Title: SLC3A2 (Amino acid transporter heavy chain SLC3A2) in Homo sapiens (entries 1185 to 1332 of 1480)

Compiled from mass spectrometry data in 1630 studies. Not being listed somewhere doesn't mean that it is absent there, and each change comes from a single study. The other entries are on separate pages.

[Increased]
* EBV infection (2 days) vs uninfected [primary B cells isolated from human peripheral blood and cultured]: 2.4-fold (n=3)
* EBV infection (4 days) vs uninfected [primary B cells isolated from human peripheral blood and cultured]: 2.8-fold (n=3)
* EBV infection (7 days) vs uninfected [primary B cells isolated from human peripheral blood and cultured]: 2.3-fold (n=3)
* EBV infection (14 days) vs uninfected [primary B cells isolated from human peripheral blood and cultured]: 2-fold (n=3)
* EBV infection (28 days) vs uninfected [primary B cells isolated from human peripheral blood and cultured]: 2.4-fold (n=3)
* urban particulate matter (125 µg/mL, 24 h) vs unexposed [cytoplasmic fraction of human BEAS-2B bronchial epithelial cells]: 1.9-fold (n=3)
* 5 µM CdCl2 (24 h) vs untreated [human BEAS-2B bronchial epithelial cells]: 1.7-fold (n=6)
* CHIR99021 vs untreated [concentrated conditioned medium of human bone marrow-derived multipotent stromal cells cultured in serum-free medium]: 1.9-fold (n=4)
* ancestral SARS-CoV-2 (7 days) vs UV-inactivated ancestral virus [human Calu-3 lung adenocarcinoma cells]: 1.6-fold (n=3)
* ancestral SARS-CoV-2 (7 days) vs not infected [human Calu-3 lung adenocarcinoma cells]: 1.6-fold (n=3)
* alpha variant SARS-CoV-2 (7 days) vs not infected [human Calu-3 lung adenocarcinoma cells]: 1.7-fold (n=3)
* anti-CD3/CD28 activation (12 h) vs unstimulated [human CD4+ T cells isolated from peripheral blood]: 11-fold (n=3)
* anti-CD3/CD28 activation with IL-2 (12 h) vs unstimulated [human CD8+ T cells isolated from peripheral blood]: 10-fold (n=3)
* anti-CD3/CD28 activation with IL-2 (24 h) vs unstimulated [human CD8+ T cells isolated from peripheral blood]: 15-fold (n=3)
* 1% blood spike-in vs no blood [cerebrospinal fluid from human donors]: 4.9-fold (n=4)
* 7 h after BCR stimulation vs before stimulation [primary chronic lymphocytic leukemia B cells from peripheral blood of patients, cultured ex vivo]: 2.7-fold (n=6)
* 12 h after BCR stimulation vs before stimulation [primary chronic lymphocytic leukemia B cells from peripheral blood of patients, cultured ex vivo]: 3.2-fold (n=6)
* 24 h after BCR stimulation vs before stimulation [primary chronic lymphocytic leukemia B cells from peripheral blood of patients, cultured ex vivo]: 4.1-fold (n=6)
* 48 h after BCR stimulation vs before stimulation [primary chronic lymphocytic leukemia B cells from peripheral blood of patients, cultured ex vivo]: 14-fold (n=6)
* 96 h after BCR stimulation vs before stimulation [primary chronic lymphocytic leukemia B cells from peripheral blood of patients, cultured ex vivo]: 21-fold (n=6)
* colon tumour vs non-tumour mucosa [extracellular vesicles isolated from the interstitium of human colon tissue]: 2.1-fold (n=10)
* primary colorectal cancer tumour vs normal colon tissue [formalin-fixed paraffin-embedded tissue from colorectal cancer patients]: 2.2-fold (n=16)
* colorectal cancer tumor vs adjacent normal tissue [colon tissue from colorectal cancer patients]: 1.7-fold (n=45)
* inflamed Crohn's disease vs non-IBD control [colon mucosa from surgical resections of humans]: 1.7-fold (n=8)
* microsatellite stable colorectal cancer vs healthy colon [newly synthesized secreted proteins in culture medium of patient-derived colon organoids]: 8.3-fold (n=3)
* colorectal cancer vs adenoma [colorectal carcinoma tissue vs colorectal adenoma tissue]: 1.5-fold (n=30)
* colorectal adenocarcinoma vs matched benign colonic mucosa [colorectal adenocarcinoma tissue of colorectal cancer patients vs colonic mucosa of colorectal cancer patients]: 3.1-fold (n=15)
* 1% O2 vs 20% O2 for 7 days [primary human coronary artery endothelial cells cultured for 7 days]: 3.4-fold (n=5)
* covalent PIN1 inhibitor CL41 vs DMSO [cultured human cells]: 1.4-fold (n=2)
* doxycycline-induced anti-PRSS35 shRNA vs anti-PRSS35 shRNA without doxycycline (DMSO) [extracellular matrix purified from cultured human dermal fibroblasts with inducible shRNA, treated with sorbitol]: 2.7-fold (n=3)
* GC7 vs untreated [human DU145 prostate cancer cells]: 1.8-fold (n=3)
* late basophilic stage vs proerythroblast/early basophilic stage [FACS-sorted erythroid cells from in vitro differentiation of human CD34+ hematopoietic stem and progenitor cells]: 1.5-fold (n=4)
* polychromatophilic stage vs late basophilic stage [FACS-sorted erythroid cells from in vitro differentiation of human CD34+ hematopoietic stem and progenitor cells]: 1.7-fold (n=4)
* HSV-1 infection 36 h vs 0 h [human gingival fibroblasts cultured in vitro]: 1.7-fold (n=3)
* HSV-1 infection 48 h vs 0 h [human gingival fibroblasts cultured in vitro]: 1.8-fold (n=3)
* HSV-1 infection 72 h vs 0 h [human gingival fibroblasts cultured in vitro]: 1.8-fold (n=3)
* gefitinib-resistant HCC827/GR vs parental HCC827 [human HCC827 lung adenocarcinoma cells]: 1.5-fold (n=3)
* auranofin vs untreated control [human HCT116 colorectal carcinoma cells]: 2.9-fold (n=3)
* Tip60 overexpression vs wild type [human HEK293 cells]: 1.7-fold (n=3)
* YME1L siRNA vs control siRNA, in Tim8b knockout [mitochondria isolated from human HEK293 cells]: 1.6-fold (n=3)
* GTPBP8 knockout vs wild type [mitochondria isolated from human HEK293 cells]: 1.7-fold (n=3)
* hypoxia (1% O2, 1 week) vs normoxia (21% O2) [human HEK293 wild-type cells]: 3.7-fold (n=3)
* doxycycline-induced SPG7 E409Q vs uninduced (DMSO) [human HEK cells with inducible His-tagged SPG7]: 1.6-fold (n=5)
* DMAC1 knockout vs wild type [human HEK293T cells]: 1.8-fold (n=3)
* NDUFA8 knockout vs wild type [human HEK293T cells]: 1.6-fold (n=3)
* NDUFAF4 knockout vs wild type [human HEK293T cells]: 1.7-fold (n=3)
* NDUFB3 knockout vs wild type [human HEK293T cells]: 1.8-fold (n=3); this study has 2 more such comparisons
* cysteine-free vs cysteine-containing medium, LRRC58 siRNA [human HEK293T cells]: 1.6-fold (n=3)
* 0.2 mM CoCl2 (24 h) vs untreated [human HEK293T cells]: 1.5-fold (n=3)
* LYSET knockout vs wild type [lysosomes purified from human HEK293T cells]: 4-fold (n=3)
* 5 µM tebufenpyrad vs DMSO control, 24 h [differentiated human HepaRG liver cells]: 1.6-fold (n=3)
* 10 µM tebufenpyrad vs DMSO control, 24 h [differentiated human HepaRG liver cells]: 1.7-fold (n=3)
* HNF4A DNA-binding domain deletion vs wild type, at day 9 [hepatic progenitor cells (day 9 of differentiation) derived from human embryonic stem cells]: 1.7-fold (n=4)
* HNF4A DNA-binding domain deletion vs wild type, at day 16 [immature hepatocytes (day 16 of differentiation) derived from human embryonic stem cells]: 1.6-fold (n=4)
* simvastatin (25 µM, 48 h) vs vehicle control [human HepG2 cells]: 2.8-fold (n=3, technical repeats)
* testosterone, follistatin and myokine cocktail combined vs untreated [human embryonic stem cell-derived skeletal muscle myotubes (GENEA016 line) differentiated in culture]: 1.5-fold (n=3)
* HCMV infection (48 h) vs mock, in ZAP knockout cells [human HFF-1 foreskin fibroblasts]: 1.6-fold (n=4)
* HCMV infection (72 h) vs mock, in ZAP knockout cells [human HFF-1 foreskin fibroblasts]: 2-fold (n=4)
* CD44 siRNA knockdown vs control [human Hs578T breast cancer cells]: 1.4-fold (n=3)
* RSL3 vs vehicle (DMSO) [human HT-1080 fibrosarcoma cells]: 1.3-fold (n=3)
* 25 µM mitragynine (24 h) vs DMSO vehicle [human HT-29 colorectal adenocarcinoma cells]: 1.5-fold (n=5)
* 50 µM mitragynine (24 h) vs DMSO vehicle [human HT-29 colorectal adenocarcinoma cells]: 2.3-fold (n=5)
* SARS-CoV infection (24 h) vs mock [human Huh7 hepatoma cells]: 1.4-fold (n=3)
* poliovirus (3 h) vs mock [polysomes isolated from human Huh7 cells]: 2.2-fold (n=3)
* 10 µM tomatidine vs ethanol control, 16 h [human Huh7 hepatoma cells]: 1.6-fold (n=3)
* 10 µM DUBTAC A1 (48 h) vs DMSO [human Huh7 cells]: 1.7-fold (n=3)
* dengue virus 2 infection vs mock, in empty-vector control cells [human Huh7.5 hepatoma cells transduced with lentivirus]: 2.3-fold (n=5)
* PHLDA1 silencing vs control shRNA [human IMR-32 neuroblastoma cells stably transduced with shRNA lentivirus]: 1.5-fold (n=5)
* Inflachromene (5 days) vs untreated [proliferative early-passage human IMR90 lung fibroblasts]: 1.6-fold (n=3)
* serum starvation (0.01% FBS, 1 day) vs complete medium [proliferative early-passage human IMR90 lung fibroblasts]: 2.1-fold (n=3)
* hydrogen peroxide (2 h, lysed 24 h later) vs untreated [proliferative early-passage human IMR90 lung fibroblasts]: 1.7-fold (n=3)
* day 14 of neuronal induction vs undifferentiated iPSCs [human iPSC-derived cells carrying doxycycline-inducible NGN2, cultured feeder-free]: 2-fold (n=3)
* iPSC 201B7 vs parental dermal fibroblasts [human induced pluripotent stem cells 201B7 vs human dermal fibroblasts HDF1388 in culture]: 2.6-fold (n=3)
* aneurysm tissue without thrombus vs control aorta [infrarenal abdominal aorta tissue from human adults]: 7.3-fold (n=5)
* lesional vs non-lesional skin of psoriasis patients [laser-microdissected inner epidermis (excluding stratum corneum) of human skin biopsies]: 2.9-fold (n=8)
* lesional psoriasis skin vs healthy control skin [laser-microdissected inner epidermis (excluding stratum corneum) of human skin biopsies]: 4.5-fold (n=8)
* pro-fibrotic conditions (no bFGF, higher seeding density) vs control (bFGF) [decellularized extracellular matrix deposited by iPSC-derived cardiac fibroblasts]: 2-fold (n=3)
* day 5 vs day 3 of doxycycline-induced NGN3 differentiation [human NGN3-inducible iPSC-derived neurons (NGN3m line) differentiated in culture]: 2.1-fold (n=3)
* H1N1 (MOI 5, 48 h) vs mock infection [human iPSC-derived (KOLF2.1J) neurons differentiated for 21 days]: 1.6-fold (n=3)
* day 4 of differentiation vs day 0 iPSCs [human Ff-I01 iPSCs differentiated into hepatocyte-like cells in 2D culture]: 6.5-fold (n=2)
* day 7 of differentiation vs day 0 iPSCs [human Ff-I01 iPSCs differentiated into hepatocyte-like cells in 2D culture]: 9.3-fold (n=3)
* day 9 of differentiation vs day 0 iPSCs [human Ff-I01 iPSCs differentiated into hepatocyte-like cells in 2D culture]: 9.6-fold (n=3)
* day 11 of differentiation vs day 0 iPSCs [human Ff-I01 iPSCs differentiated into hepatocyte-like cells in 2D culture]: 11-fold (n=3); this study has 3 more such comparisons
* chronic BRAF-inhibitor resistant vs parental, both DMSO-treated [human K029A melanoma cells]: 1.7-fold (n=3)
* ATP6V1E1 knockdown vs non-targeting control [lysosomes isolated by Lyso-IP from human K562 CRISPRi cells (total lysosomal extract)]: 1.8-fold (n=3)
* differentiation day 4 (96 h) vs proliferating myoblasts (day -1) [immortalized human KM155C25 skeletal muscle satellite cells]: 1.3-fold (n=3)
* lymphocyte-rich hepatocellular carcinoma vs adjacent normal tissue [formalin-fixed paraffin-embedded liver tissue from patients with hepatocellular carcinoma]: 1.7-fold (n=13)
* apalutamide-resistant vs parental [human LNCaP prostate cancer cells grown as 3D organoids in matrix]: 1.6-fold (n=4)
* compound T (48 h) vs DMSO [human LNCaP cells]: 2.7-fold (n=3)
* lung tumor vs normal tumor-adjacent tissue [lung tissue of non-small cell lung cancer patients]: 1.6-fold (n=25)
* large cell carcinoma vs adenocarcinoma [early-stage non-small cell lung cancer tumours]: 2.3-fold (n=22)
* squamous cell carcinoma vs adenocarcinoma [primary non-small cell lung tumours from patients]: 1.8-fold (n=24)
* TGF-β1 vs untreated [human LX-2 hepatic stellate cell line lysates]: 2.1-fold (n=6)
* classical Hodgkin lymphoma cells vs germinal centre B cells [laser-microdissected cells from FFPE lymph node tissue of a patient with composite lymphoma]: 3.5-fold (n=4, technical repeats)
* M1 macrophages vs monocytes [monocyte-derived myeloid cells from healthy human blood donors vs monocytes from healthy human blood donors]: 5.6-fold (n=3)
* M2 macrophages vs monocytes [monocyte-derived myeloid cells from healthy human blood donors vs monocytes from healthy human blood donors]: 3-fold (n=3)
* stimulation (anti-CD3/CD28, IL-12, IL-18, 18 h) vs IL-2 only [IL-2 expanded human MAIT cells isolated from blood and cultured]: 1.5-fold (n=4)
* co-culture with MDA-MB-231 cells (24 h, Transwell) vs culture alone [human MCF7 breast cancer cells]: 1.3-fold (n=3)
* palbociclib (7 days) vs DMSO, in serum-containing medium [human MDA-MB-231 breast cancer cells]: 1.5-fold (n=2)
* palbociclib (7 days) vs DMSO, serum-free medium for the last 24 h [human MDA-MB-231 breast cancer cells]: 1.5-fold (n=3)
* palbociclib (7 days) vs DMSO [serum-free culture medium of human MDA-MB-231 breast cancer cells]: 1.3-fold (n=3)
* 500 nM HSND80 (24 h) vs DMSO [human MDA-MB-231 breast cancer cells]: 1.6-fold (n=4)
* TR-57 (150 nM, 48 h) vs DMSO vehicle [human MDA-MB-231 triple-negative breast cancer cells]: 2.4-fold (n=11)
* CPYPP (10 µM, 24 h) vs untreated [human MDA-MB-435 cells]: 12-fold (n=2)
* JPH203 vs untreated [human MIA PaCa-2 pancreatic cancer cells]: 1.6-fold (n=3)
* CAF-induced MDSC vs immature dendritic cells [monocyte-derived myeloid cells from healthy human blood donors]: 1.9-fold (n=3)
* BCL2 inhibitor (72 h) vs DMSO [human high-grade serous ovarian cancer cells]: 2.1-fold (n=3)
* LDN-57444 (10 µM, 48 h) vs DMSO control [human OVCAR8 ovarian cancer cells]: 2-fold (n=4)
* RMC-7977 (168 h) vs DMSO [human PANC-1 pancreatic cancer cells]: 2-fold (n=3)
* acinar cell carcinoma vs normal [formalin-fixed paraffin-embedded pancreas tissue from people]: 1.8-fold (n=9)
* pancreatoblastoma vs normal [formalin-fixed paraffin-embedded pancreas tissue from people]: 2.9-fold (n=9)
* pancreatic ductal adenocarcinoma vs normal [formalin-fixed paraffin-embedded pancreas tissue from people]: 2.3-fold (n=9)
* day 59 duct-like organoids vs day 13 pancreatic progenitors [pancreatic cells differentiated in vitro from human embryonic stem cell line HUES8]: 1.3-fold (n=3)
* long-term zinc treatment vs untreated [human PC-3 prostate cancer cells]: 1.7-fold (n=3)
* compound T (48 h) vs DMSO [human PC3 cells]: 2.2-fold (n=3)
* doxycycline-induced EWSR1-FLI1 knockdown vs untreated [human RD-ES Ewing sarcoma cells with doxycycline-inducible EWSR1-FLI1 shRNA]: 1.6-fold (n=3)
* day 18 vs day 0 of neuronal induction, 3D culture [human ReNcell neural stem cells differentiated into neurons]: 1.6-fold (n=2)
* palbociclib alone (enlarged) vs palbociclib plus Torin1 for 6 days [human RPE1 cells arrested in G1 with palbociclib]: 1.5-fold (n=3)
* 10 µM TBBPA vs DMSO (8 days) [in vitro differentiated human SGBS adipocytes]: 3.4-fold (n=4)
* differentiation for 10 days vs undifferentiated, wild type [human SH-SY5Y neuroblastoma cells]: 7-fold (n=3)
* 2 days after wounding vs 1 day after wounding [full-thickness skin biopsies from leg wounds of healthy older adults]: 1.3-fold (n=14)
* 7 days after wounding vs 1 day after wounding [full-thickness skin biopsies from leg wounds of healthy older adults]: 1.9-fold (n=14)
* chronic vs acute stimulation at day 6 [in vitro stimulated primary human T cells]: 3.5-fold (n=3)
* chronic vs acute stimulation at day 8 [in vitro stimulated primary human T cells]: 5.5-fold (n=3)
* TNF plus cycloheximide (4 h) vs before treatment [culture supernatant of human THP-1 cells]: 4.8-fold (n=4)
* TNF plus cycloheximide (24 h) vs before treatment [culture supernatant of human THP-1 cells]: 3.5-fold (n=4)
* lytic reactivation vs latent, both UV-crosslinked [XRNAX interphase extracts from KSHV-infected human TREx-BCBL1-RTA cells]: 3-fold (n=2)
* chloroquine vs untreated [small extracellular vesicles from human triple-negative breast cancer cells]: 1.5-fold (n=3)
* U266 EVs vs MM.1s EVs [extracellular vesicles from human U266 multiple myeloma cells vs extracellular vesicles from human MM.1s multiple myeloma cells]: 2.9-fold (n=3)
* 0.5 mM glyoxal (48 h) vs untreated [primary human umbilical vein endothelial cells (HUVEC)]: 2-fold (n=4)
* 1 mM glyoxal (48 h) vs untreated [primary human umbilical vein endothelial cells (HUVEC)]: 3.1-fold (n=4)
* 1 mM glyoxal (48 h) vs untreated [primary human umbilical vein endothelial cells (HUVEC) cultured in vitro]: 2.7-fold (n=4)
* reconditioning with whole blood vs decellularized [tissue-engineered human veins]: 1.6-fold (n=15)

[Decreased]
* 22Rv1 prostate cancer cells vs benign RWPE-1 cells, both in MEM [human 22Rv1 prostate cancer cells vs human RWPE-1 benign prostate epithelial cells]: 4.6-fold (n=3)
* gefitinib (48 h) vs untreated, both with control siRNA [human A431 epidermoid carcinoma cells]: 1.3-fold (n=3)
* actinomycin D + nutlin-3a vs untreated [human A549 lung carcinoma cells (lysate)]: 2.5-fold (n=3)
* term vs second trimester gestation [extracellular vesicles isolated from human amniotic fluid]: 2.4-fold (n=6)
* SARS-CoV-2 infection vs mock [primary human brain astrocytes cultured from healthy cortical tissue]: 1.7-fold (n=3)
* HIV-1 and SARS-CoV-2 co-infection vs mock [primary human brain astrocytes cultured from healthy cortical tissue]: 1.8-fold (n=3)
* adipogenic differentiation (14 days) vs undifferentiated [human bone marrow-derived mesenchymal stromal cells expanded in culture]: 2.6-fold (n=5)
* BT-549 triple-negative breast cancer cells vs non-tumorigenic MCF-10A cells [human BT-549 breast cancer cells vs human MCF-10A breast epithelial cells]: 3.4-fold (n=9)
* ERRα shRNA knockdown vs control shRNA [human Caki-1 clear cell renal carcinoma cells]: 3-fold (n=3)
* day 25 vs day 0 of differentiation [human cerebral organoids derived from stem cells]: 1.7-fold (n=4)
* day 43 vs day 0 of differentiation [human cerebral organoids derived from stem cells]: 1.7-fold (n=4)
* day 70 vs day 0 of differentiation [human cerebral organoids derived from stem cells]: 1.6-fold (n=4)
* day 120 vs day 0 of differentiation [human cerebral organoids derived from stem cells]: 1.4-fold (n=4)
* L37AY40A mutant anastellin (30 µM, 24 h) vs untreated [conditioned basal media from primary human coronary artery smooth muscle cells]: 2.7-fold (n=3)
* cortical organoids (IDMA medium) vs undifferentiated iPSCs [10-week cortical organoids differentiated from human induced pluripotent stem cells vs human induced pluripotent stem cells (UCLiOO017-A-1 line)]: 2-fold (n=3)